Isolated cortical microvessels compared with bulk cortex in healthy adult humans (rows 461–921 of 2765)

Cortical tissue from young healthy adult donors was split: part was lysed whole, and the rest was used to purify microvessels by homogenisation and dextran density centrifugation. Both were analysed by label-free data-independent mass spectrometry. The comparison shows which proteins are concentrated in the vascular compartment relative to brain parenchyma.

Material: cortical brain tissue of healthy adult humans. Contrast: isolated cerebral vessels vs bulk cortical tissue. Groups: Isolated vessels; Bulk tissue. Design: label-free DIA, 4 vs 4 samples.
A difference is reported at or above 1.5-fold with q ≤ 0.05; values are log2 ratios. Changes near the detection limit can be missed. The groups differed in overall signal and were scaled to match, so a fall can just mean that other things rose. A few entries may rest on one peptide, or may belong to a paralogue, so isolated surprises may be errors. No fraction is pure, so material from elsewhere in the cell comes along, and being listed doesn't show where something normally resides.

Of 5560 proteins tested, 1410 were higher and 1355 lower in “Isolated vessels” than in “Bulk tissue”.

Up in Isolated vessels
gene	log2_ratio
PAPLN	+3.5
TPCN1	+3.5
PSMB10	+3.5
S100A14	+3.5
RUVBL2	+3.4
WDR43	+3.4
NUP155	+3.4
YBX3	+3.4
TMED10	+3.4
SNU13	+3.4
COL6A2	+3.4
GTF2H4	+3.4
JCAD	+3.4
NUP160	+3.4
MX1	+3.4
EIF4A3	+3.4
TMEM43	+3.4
ACVR1	+3.4
SP100	+3.4
FGF2	+3.3
DHRSX	+3.3
SRSF7	+3.3
MBOAT7	+3.3
DHRS1	+3.3
DCN	+3.3
INTS5	+3.3
ERH	+3.3
SLC12A7	+3.3
B2M	+3.3
ARL6IP5	+3.3
TM9SF1	+3.3
PDE4B	+3.3
RNF170	+3.3
RECK	+3.3
MRC2	+3.3
THOC1	+3.3
TMPPE	+3.3
ITGB5	+3.3
PORCN	+3.3
TRA2B	+3.3
DDX50	+3.3
VCAM1	+3.3
IFIT1	+3.3
LEMD2	+3.3
PCSK1N	+3.3
HLA-C	+3.3
HSD17B11	+3.2
S100A9	+3.2
MAP3K5	+3.2
DDRGK1	+3.2
SRSF4	+3.2
EMC3	+3.2
ILK	+3.2
GSTK1	+3.2
INTS3	+3.2
CENPVL1/CENPVL3/CENPVL2	+3.2
HLA-A	+3.2
S100A4	+3.2
CNPY4	+3.2
S100A8	+3.2
MEAF6	+3.2
PRTN3	+3.2
DYSF	+3.2
POGLUT3	+3.2
TMEM209	+3.2
FKBP9	+3.2
MAP3K11	+3.2
LMF1	+3.2
NUP93	+3.2
TRAM1	+3.2
SRSF6	+3.2
PDCD11	+3.2
TGM2	+3.2
NECTIN2	+3.2
GNAI3	+3.2
LCLAT1	+3.2
SUN1	+3.2
CRNKL1	+3.2
SLC41A3	+3.2
SEC11C	+3.2
NUP107	+3.2
SLC20A2	+3.1
PALM2AKAP2	+3.1
NR2F1	+3.1
MYL9	+3.1
BCAT2	+3.1
P2RX4	+3.1
CYP4X1	+3.1
PLOD1	+3.1
RER1	+3.1
SNRPA1	+3.1
NUP88	+3.1
TSPAN14	+3.1
THOC6	+3.1
SRSF3	+3.1
SGPL1	+3.1
OGN	+3.1
MFAP1	+3.1
ARMCX1	+3.1
TM9SF2	+3.1
NUP35	+3.1
RPL38	+3.1
AHNAK	+3.1
SAP30L	+3.1
S100A11	+3.1
CD74	+3.1
CD40	+3.1
EIF3E	+3.1
PELP1	+3.1
COLGALT1	+3.1
ATP6V0A2	+3.1
LTF	+3.0
ZNF512	+3.0
NOP58	+3.0
GUSB	+3.0
SLCO1A2	+3.0
SEC22B	+3.0
RFC2	+3.0
PHF5A	+3.0
LAMB1	+3.0
TMEM120A	+3.0
SNRNP200	+3.0
EIF3L	+3.0
VKORC1	+3.0
NOS3	+3.0
LEMD3	+3.0
THOC2	+3.0
CRTAP	+3.0
WDR36	+3.0
LAS1L	+3.0
NUP98	+3.0
CD302	+3.0
CTR9	+3.0
BYSL	+3.0
HSD11B1	+3.0
NUP205	+3.0
SLC29A1	+3.0
ECE1	+3.0
MAGOH/MAGOHB	+3.0
TOE1	+3.0
MFN1	+3.0
NUP210	+3.0
HSPB1	+3.0
THEM6	+3.0
MAGT1	+3.0
SRSF5	+3.0
FBL	+3.0
AAAS	+3.0
BRI3BP	+3.0
MED24	+2.9
SNRNP40	+2.9
DKC1	+2.9
FMOD	+2.9
SYNGR2	+2.9
PALMD	+2.9
SMU1	+2.9
COL4A1	+2.9
ATL3	+2.9
ADAM17	+2.9
ALG11	+2.9
CNTN5	+2.9
CPSF3	+2.9
USP39	+2.9
REEP3	+2.9
FYTTD1	+2.9
TBL2	+2.9
NUP133	+2.9
NOP2	+2.9
AQR	+2.9
CTNNA1	+2.9
RFC4	+2.9
SRSF9	+2.9
CYP7B1	+2.9
HERPUD1	+2.9
AGPAT3	+2.9
PDLIM1	+2.9
STT3A	+2.9
SCAMP2	+2.9
ANK1	+2.9
TPST2	+2.9
NIPA1	+2.9
PF4	+2.9
TECR	+2.9
MACO1	+2.9
MYCL/MYCLP1	+2.9
H6PD	+2.9
GNA11	+2.9
MYBBP1A	+2.9
DHX9	+2.9
TM9SF4	+2.8
NR3C1	+2.8
POLR2E	+2.8
TMPO	+2.8
SPTA1	+2.8
CDK19	+2.8
SELENOT	+2.8
ZNF326	+2.8
KDSR	+2.8
RPN2	+2.8
SLC15A4	+2.8
CTDSPL2	+2.8
DDX23	+2.8
LIMA1	+2.8
F10	+2.8
LRRC8C	+2.8
SEC61A2	+2.8
RPLP0	+2.8
SLC19A3	+2.8
RAD50	+2.8
SIN3B	+2.8
ALG1	+2.8
XAB2	+2.8
OPA3	+2.8
IGFBP7	+2.8
LYZ	+2.8
SYNM	+2.8
PRELP	+2.8
MPRIP	+2.8
SLC16A2	+2.8
SF3A3	+2.8
NHP2	+2.8
DDX60	+2.8
RMDN2	+2.8
B4GALT1	+2.8
AUP1	+2.8
PTDSS1	+2.8
NUP43	+2.7
PHIP	+2.7
LUM	+2.7
LRWD1	+2.7

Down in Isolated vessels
gene_name	log2_ratio
HPRT1	-3.2
PAICS	-3.2
PDE1C	-3.2
SYN1	-3.2
GOLGA7B	-3.2
GPR37	-3.2
UBE2M	-3.2
ADSS2	-3.2
MTPN	-3.2
SV2B	-3.2
NEFH	-3.2
PFKM	-3.2
FGF1	-3.2
AARSD1	-3.2
PPP5C	-3.2
SOD1	-3.1
RNASE1	-3.1
SEPTIN4	-3.1
TMEM178B	-3.1
PPAT	-3.1
APIP	-3.1
CUTA	-3.1
NCAM1	-3.1
CADM1	-3.1
CD99L2	-3.1
PPME1	-3.1
CRKL	-3.1
CRYM	-3.1
HAPLN2	-3.1
INA	-3.1
CNTNAP2	-3.1
EIF5A	-3.1
ADO	-3.1
FAH	-3.1
LHPP	-3.1
PNPO	-3.1
PFN2	-3.1
PCYT2	-3.1
SHISA4	-3.1
CRTC1	-3.1
NDEL1	-3.1
SH3GL3	-3.1
PRDX2	-3.0
ADD2	-3.0
KIF5C	-3.0
PCDH10	-3.0
CHORDC1	-3.0
SYP	-3.0
NEFL	-3.0
CRK	-3.0
PTPRD	-3.0
LGI1	-3.0
LGALSL	-3.0
OGDHL	-3.0
ADAM11	-3.0
HCN1	-3.0
DCLK1	-3.0
NDRG2	-3.0
OSBPL2	-3.0
SYN2	-3.0
ATP6V0C	-3.0
FSD1	-3.0
GABARAPL2	-3.0
FN3KRP	-3.0
EIF4H	-3.0
CNDP2	-3.0
NLGN3	-3.0
PAFAH1B3	-3.0
UBA1	-3.0
LCMT1	-3.0
CDH20	-2.9
C11orf68	-2.9
PIR	-2.9
ST13	-2.9
RAC3	-2.9
GRM5	-2.9
GDI1	-2.9
BTBD8	-2.9
PRRT1	-2.9
CPLX1	-2.9
FAIM2	-2.9
SYNPR	-2.9
MPI	-2.9
CHCHD6	-2.9
LLGL1	-2.9
PRRT3	-2.9
GPHN	-2.9
PLCL1	-2.9
ATP6V1A	-2.9
PCDH9	-2.9
NPEPPS	-2.9
UBE2D3	-2.9
ELOC	-2.9
STAM	-2.9
FASN	-2.9
KLK6	-2.9
TPD52	-2.9
IGSF8	-2.9
FBXO22	-2.9
THY1	-2.9
HGS	-2.9
STXBP1	-2.9
TRIM2	-2.9
FNBP1	-2.9
DLG2	-2.9
OSBPL1A	-2.9
ATCAY	-2.9
TUBB4A	-2.9
TUBB2A	-2.9
ARHGDIA	-2.9
DLG4	-2.9
PTPRS	-2.8
APEH	-2.8
CPNE6	-2.8
GALE	-2.8
SRCIN1	-2.8
DYNLT1	-2.8
CHPF2	-2.8
RPH3A	-2.8
DUSP3	-2.8
STMN3	-2.8
SLC1A2	-2.8
KIF2A	-2.8
AASDHPPT	-2.8
DNAJC6	-2.8
SCG3	-2.8
TOMM34	-2.8
PIN4	-2.8
DLG3	-2.8
ACSS2	-2.8
RIMS3	-2.8
SLC8A2	-2.8
PCDH7	-2.8
BPGM	-2.8
HSPA4L	-2.8
TOM1L2	-2.8
RASAL1	-2.8
DNM1	-2.8
SULT4A1	-2.8
AAK1	-2.8
ICAM5	-2.8
LGI3	-2.8
FTH1	-2.8
PREPL	-2.8
MARCKS	-2.8
PPM1B	-2.8
WDR54	-2.8
LRG1	-2.8
FHL1	-2.8
PCLO	-2.8
NANS	-2.8
ATIC	-2.8
FOLH1	-2.8
GLS	-2.8
MAP2K4	-2.7
PUDP	-2.7
SYT1	-2.7
ANK2	-2.7
CACYBP	-2.7
BLVRB	-2.7
SEPTIN8	-2.7
PLP1	-2.7
WBP2	-2.7
ATP1A1	-2.7
SLC17A7	-2.7
MARS2	-2.7
HBA1	-2.7
FBXL16	-2.7
NQO2	-2.7
PFN1	-2.7
ALCAM	-2.7
PITHD1	-2.7
HDGF	-2.7
HSPA4	-2.7
ATG7	-2.7
NRBP1	-2.7
FBXO2	-2.7
SYN3	-2.7
SUMO2	-2.7
CAP2	-2.7
ATP6V1B2	-2.7
NPTXR	-2.7
DDAH1	-2.7
NECAB1	-2.7
SYT2	-2.7
CEP41	-2.7
PEPD	-2.7
PPID	-2.7
GARS1	-2.6
CARHSP1	-2.6
WIPF2	-2.6
ACO1	-2.6
UFM1	-2.6
SLC6A9	-2.6
NDRG3	-2.6
KIAA0513	-2.6
NPTN	-2.6
TPT1	-2.6
LYNX1	-2.6
NLGN2	-2.6
WNK2	-2.6
NCOA7	-2.6
PPP3CB	-2.6
RAD23A	-2.6
RANBP1	-2.6
PPP2R2A	-2.6
CNTN1	-2.6
PPA1	-2.6
SMS	-2.6
PHYHIP	-2.6
ATP6V1G2	-2.6
OXCT1	-2.6
STIP1	-2.6
HYI	-2.6
FGF12	-2.6
PPP2R2B	-2.6
DNM3	-2.6
ITPA	-2.6
BCAT1	-2.6
RIMS1	-2.6
ADH5	-2.6
HSPA2	-2.6
MAT2B	-2.6
NRN1	-2.6
ENO2	-2.6
SCG2	-2.6
AGT	-2.6
ARF3/ARF1	-2.6
NAE1	-2.6
SCN1B	-2.6
ARIH1	-2.6